== L2HGDH – L-2-hydroxyglutarate dehydrogenase, mitochondrial in Homo sapiens [Q9H9P8] (entries 1 to 202 of 608) ==

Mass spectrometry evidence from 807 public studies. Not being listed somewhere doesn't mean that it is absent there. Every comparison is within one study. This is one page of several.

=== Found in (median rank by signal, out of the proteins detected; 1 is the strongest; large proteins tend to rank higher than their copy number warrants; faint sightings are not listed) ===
• occipital artery; #500 of 4200 (1 study)
• kidney tubulointerstitium; #650 of 6800 (1 study)
• prostate tumor orthograft (Homo sapiens with Mus musculus); #510 of 3000 (1 study)
• myocardium; #510 of 2800 (1 study)
• type 2 skeletal muscle fibers; #460 of 1900 (1 study)
• left atrium; #870 of 5300 (1 study)
• right atrium; #870 of 5200 (2 studies, 810 to 920)
• 1411H cells; #550 of 2100 (1 study)
• type 1 skeletal muscle fibers; #520 of 1900 (1 study)
• right ventricle myocardium; #650 of 2600 (1 study)
• cervical squamous cell carcinoma cells; #1000 of 6300 (1 study)
• PSN1 cells; #1200 of 8900 (1 study)
• iPSC-derived midbrain progenitor cells; #1100 of 6700 (1 study)
• urothelial tumor cells; #840 of 3700 (1 study)
• KM12SM cells; #1200 of 6700 (1 study)
• left ventricle; #1000 of 5000 (5 studies, 640 to 1400)
• pancreatic cancer cells; #1100 of 6300 (3 studies, 760 to 3800)
• temporal artery; #960 of 4200 (1 study)
• HSMM-C3 cells; #960 of 4100 (1 study)
• KM12C cells; #1300 of 6800 (1 study)
• soleus muscle; #1100 of 4700 (2 studies, 760 to 1300)
• Panc 10.05 cells; #1200 of 5500 (1 study)
• VM-Cub-1 cells; #770 of 2400 (1 study)
• jejunal enteroids; #1300 of 6700 (1 study)
• heart; #960 of 3500 (4 studies, 530 to 1800)
• kidney cortex; #1100 of 4600 (2 studies, 1000 to 1300)
• interventricular septum; #1200 of 5400 (1 study)
• PEO1 cells; #1300 of 6300 (1 study)
• left ventricle myocardium; #890 of 2700 (2 studies, 510 to 1300)
• skeletal muscle fibers; #790 of 2200 (7 studies, 410 to 1100)
• HBLAK cells; #840 of 2400 (1 study)
• skeletal muscle; #800 of 2100 (16 studies, middle half 720 to 1000)
• urothelial tumoroids; #1100 of 3800 (1 study)
• kidney; #990 of 3200 (7 studies, 620 to 2100)
• NCI-H23 cells; #1300 of 5400 (2 studies, 1200 to 1400)
• colorectal cancer organoids; #1400 of 6200 (3 studies, 500 to 1900)
• heart left ventricle; #990 of 3100 (5 studies, 580 to 1400)
• MCF7 and T47D cells; #1500 of 7400 (1 study)
• kidney tubules; #1300 of 5000 (1 study)
• OV231 cells; #1500 of 7200 (1 study)
• primary hepatocytes; #1300 of 5400 (2 studies)
• induced hepatocytes; #1400 of 5900 (1 study)
• RMG-1 cells; #930 of 2500 (1 study)
• RC-K8 cells; #1600 of 7800 (1 study)
• KYSE-270 cells; #1700 of 8300 (1 study)
• NCI-H660 cells; #1800 of 9500 (1 study)
• DU145 cells; #1500 of 6200 (2 studies, 1400 to 1600)
• patient-derived tumoroids; #1500 of 6600 (1 study)
• intestinal epithelial cell monolayers; #1400 of 5500 (1 study)
• LS1034 cells; #1700 of 7900 (1 study)
• mammary xenograft tumor (Homo sapiens with Mus musculus); #1700 of 8100 (1 study)
• prostate cancer organoids; #1600 of 7100 (1 study)
• SCaBER cells; #1400 of 5400 (1 study)
• TEX cells; #1600 of 6800 (1 study)
• MIA PaCa-2 cells; #1500 of 5600 (10 studies, middle half 1300 to 1900)
• LS180 cells; #2100 of 11000 (1 study)
• muscle-tendon tissue; #1100 of 3000 (1 study)
• MCF7-TR cells; #1100 of 3100 (1 study)
• proximal tubular epithelial cells; #1600 of 6400 (1 study)
• OVCAR-3 cells; #1900 of 8700 (2 studies, 1600 to 2200)
• right atrial appendage; #1300 of 3900 (1 study)
• oocytes; #920 of 1900 (1 study)
• hepatocytes; #1300 of 3500 (7 studies, 1000 to 1500)
• lymphoma cell lines; #2000 of 9100 (1 study)
• RH36 cells; #1400 of 4300 (1 study)
• liver; #1400 of 4700 (21 studies, middle half 1400 to 1700)
• GP2d cells; #1700 of 6200 (1 study)
• EBC-1 cells; #1800 of 7100 (1 study)
• KM12L4a cells; #1600 of 5600 (1 study)
• bladder cancer cell lines; #1500 of 4900 (1 study)
• WaGa cells (Homo sapiens with Merkel cell polyomavirus); #1400 of 4200 (1 study)
• GSC456 glioblastoma stem cells; #1800 of 7000 (1 study)
• Flp-In T-REx 293 cells; #2000 of 8300 (1 study)
• diffuse intrinsic pontine glioma cells; #1400 of 3800 (1 study)
• D283 Med cells; #2200 of 9600 (1 study)
• germinal vesicle oocytes; #1700 of 6000 (1 study)
• VCaP cells; #1800 of 6300 (2 studies, 1700 to 1800)
• PeTa cells; #1400 of 3700 (1 study)
• MCF-7 cells; #1600 of 5200 (26 studies, middle half 1400 to 1900)
• PC-3 cells; #1800 of 6400 (9 studies, middle half 1500 to 2100)
• NCI-H1568 cells; #1900 of 7200 (1 study)
• vertebra bone marrow; #1700 of 5400 (1 study)
• 2-cell embryo; #1800 of 6100 (1 study)
• SW1463 cells; #2100 of 8600 (1 study)
• 22Rv1 cells; #1700 of 5600 (6 studies, 1400 to 3100)
• cancer cell lines; #1900 of 6900 (2 studies, 1900 to 2000)
• enteroids; #1800 of 6300 (1 study)
• H1299 cells; #2000 of 7300 (3 studies, 1600 to 3900)
• 92-1 cells; #1300 of 2900 (1 study)
• 1321N1 cells; #2500 of 11000 (1 study)
• H441 cells; #2100 of 7600 (3 studies, 460 to 2500)
• prostate cancer cells; #2200 of 8400 (2 studies, 1700 to 2700)
• CHLA-266 cells; #1300 of 2700 (1 study)
• pancreas; #1900 of 6300 (2 studies, 1800 to 2100)
• MEG-01 cells; #2100 of 7300 (2 studies, 1300 to 2800)
• colorectal tumor; #2400 of 10000 (1 study)
• MCF10A cells; #2100 of 7300 (4 studies, 930 to 3100)
• SW1710 cells; #1200 of 2500 (1 study)
• HEL cells; #1800 of 5500 (1 study)
• liver spheroids; #1900 of 5900 (1 study)
• prefrontal cortex; #2300 of 8500 (1 study)
• LNCaP cells; #1900 of 6000 (7 studies, 1100 to 2400)
• endometrium; #1600 of 4000 (1 study)
• blood platelets; #1600 of 4100 (1 study)
• anterior lens capsule; #1900 of 5500 (1 study)
• intestinal organoid monolayers (Homo sapiens with microbial community); #2000 of 6300 (1 study)
• Merkel cell carcinoma xenograft tumor (Homo sapiens with Mus musculus); #2600 of 11000 (1 study)
• pelvis bone marrow; #1900 of 5500 (1 study)
• LX-2 cells; #2200 of 7300 (2 studies, 1900 to 2500)
• UM-UC-3 cells; #1400 of 3100 (1 study)
• peripheral blood AML blasts; #1900 of 5500 (1 study)
• PL45 cells; #1300 of 2500 (1 study)
• NCI-H2030 cells; #2000 of 5600 (2 studies, 1200 to 2700)
• gastric cancer cell lines; #2300 of 7500 (1 study)
• BE(2)-C cells; #1900 of 5400 (2 studies, 1500 to 2400)
• BT-20 cells; #2000 of 6000 (2 studies, 1800 to 2300)
• pancreatic islets; #2000 of 5800 (2 studies)
• thoracic aorta; #2200 of 6800 (1 study)
• MDA-MB-468 cells; #2500 of 8800 (2 studies, 2000 to 3000)
• Calu-3 cells; #2300 of 7400 (2 studies, 1900 to 2700)
• SNU-C5 cells (Homo sapiens with Escherichia coli); #2600 of 9100 (1 study)
• jejunal enterocytes; #2100 of 6200 (1 study)
• testis; #2000 of 5700 (1 study)
• A549-hACE2 cells; #2200 of 6700 (1 study)
• NALM-6 cells; #2400 of 8100 (1 study)
• sperm; #2200 of 6800 (2 studies, 2000 to 2500)
• SW620 cells; #2300 of 6800 (3 studies, 1700 to 2700)
• iPSC-derived astrocytes; #2300 of 6800 (4 studies, 1300 to 4600)
• ovarian clear cell carcinoma cells; #2100 of 6100 (1 study)
• Caco-2 cells; #2000 of 5200 (5 studies, 1800 to 2400)
• A549-hACE2 cells (Homo sapiens with Severe acute respiratory syndrome coronavirus 2); #2300 of 6700 (1 study)
• jejunal mucosa; #2200 of 6400 (1 study)
• N/TERT-1 keratinocytes; #2300 of 6900 (1 study)
• KM12 cells; #2000 of 5500 (2 studies, 1100 to 2900)
• iPSC-derived macrophages; #2600 of 9100 (1 study)
• iPSC-derived cardiomyocytes; #2200 of 6100 (6 studies, 1700 to 3800)
• HepaRG cells; #1300 of 2200 (3 studies, 1200 to 1300)
• BT-549 cells; #2400 of 7200 (2 studies, 2100 to 2600)
• A549 cells (Homo sapiens with Human adenovirus C serotype 5); #2100 of 5600 (1 study)
• SW48 cells; #1600 of 3400 (1 study)
• LP-1 cells; #2500 of 8100 (1 study)
• RT-112 cells; #1400 of 2600 (1 study)
• SW480 cells; #2300 of 6900 (7 studies, 1800 to 3200)
• breast tumor; #2100 of 5700 (2 studies, 1700 to 2600)
• SU.86.86 cells; #2500 of 7900 (1 study)
• embryonic stem cells; #2400 of 7200 (5 studies, 2400 to 4800)
• Calu-3 cells (Homo sapiens with Severe acute respiratory syndrome coronavirus 2); #2400 of 7400 (4 studies, 2000 to 2900)
• visceral adipose tissue; #1300 of 2300 (1 study)
• metastatic pancreatic ductal adenocarcinoma tumor; #2400 of 7000 (1 study)
• SNU-C5 cells; #2600 of 8000 (1 study)
• SaOS-2 cells; #2100 of 5400 (2 studies, 1500 to 2800)
• MKL-1 cells (Homo sapiens with Merkel cell polyomavirus); #1800 of 3900 (1 study)
• OMM2.3 cells; #1700 of 3300 (1 study)
• skin tumor; #2300 of 6500 (1 study)
• adipocytes; #1800 of 3700 (2 studies, 690 to 2900)
• iPSC-derived cortical neurons; #2000 of 4600 (1 study)
• hepatocyte spheroids; #1700 of 3200 (3 studies, 1600 to 1700)
• HL-60 cells; #2200 of 5700 (3 studies, 1900 to 3700)
• substantia nigra; #2100 of 5000 (2 studies, 1300 to 2800)
• Huh7 cells (Homo sapiens with Severe acute respiratory syndrome coronavirus 2); #2600 of 7600 (1 study)
• cerebral cortex; #2200 of 5500 (4 studies, 2100 to 3500)
• A549 cells (Homo sapiens with Influenza A virus); #2500 of 7100 (4 studies, 2400 to 3800)
• low-grade serous ovarian cancer cells; #1700 of 3400 (1 study)
• iPSC-derived cardiac cells; #2400 of 6800 (1 study)
• iPS cells; #2400 of 6700 (2 studies, 2100 to 2700)
• JSQ-3 cells; #1700 of 3300 (1 study)
• U2OS cells; #2100 of 5200 (18 studies, middle half 1600 to 2500)
• RD cells; #2600 of 7700 (2 studies, 1700 to 3500)
• LS174T cells; #2300 of 6000 (1 study)
• Ishikawa cells; #2200 of 5400 (2 studies, 2100 to 2200)
• 293T cells; #2600 of 7600 (1 study)
• 293T cells (Homo sapiens with Severe acute respiratory syndrome coronavirus 2); #2600 of 7600 (1 study)
• temporal cortex; #2100 of 4800 (2 studies, 2000 to 2200)
• CD4+ T cells; #2700 of 7700 (2 studies, 2500 to 2800)
• CD4+ CAR-T cells; #2200 of 5100 (1 study)
• A2780 cells; #2600 of 7300 (3 studies, 2400 to 3400)
• OECM-1 cells; #2500 of 6700 (1 study)
• Huh7 cells; #2600 of 7300 (10 studies, middle half 2200 to 3100)
• OV81.2 cells; #2600 of 7200 (1 study)
• HEL92.1.7 cells; #2300 of 5800 (1 study)
• BT12 cells; #1500 of 2400 (1 study)
• induced pluripotent stem cells; #2700 of 7700 (14 studies, middle half 2100 to 3400)
• differentiated neural progenitor cells; #2400 of 5900 (1 study)
• SK-N-BE(2) cells; #2500 of 6600 (2 studies, 2300 to 2700)
• brain; #2200 of 4900 (4 studies, 1400 to 2900)
• stem cell-derived cerebral organoids; #2300 of 5600 (1 study)
• NCI-H1975 cells; #2800 of 7900 (1 study)
• KG-1a cells; #2400 of 6000 (1 study)
• BLM cells; #2700 of 7700 (1 study)
• RKO cells; #2400 of 5900 (7 studies, 1700 to 3400)
• Huh1 cells; #2400 of 5900 (2 studies, 2300 to 2500)
• adrenal gland; #2500 of 6300 (3 studies, 2000 to 4100)
• T24 cells; #2800 of 7700 (2 studies, 2500 to 3100)
• HMy2.C1R cells; #2800 of 7700 (1 study)
• H460 cells; #2600 of 6500 (1 study)
• colon goblet cells; #2600 of 6800 (1 study)
• Caco-2 cells (Homo sapiens with Severe acute respiratory syndrome coronavirus 2); #2300 of 4900 (3 studies, 2200 to 2500)
• trophectoderm-like cells; #3000 of 8600 (1 study)
• colon organoids; #2400 of 5400 (2 studies, 2000 to 2800)
• A431 cells; #2900 of 8000 (2 studies)
• Hep3B2.1-7 cells; #2600 of 6600 (1 study)
• SQ20B cells; #1800 of 3200 (1 study)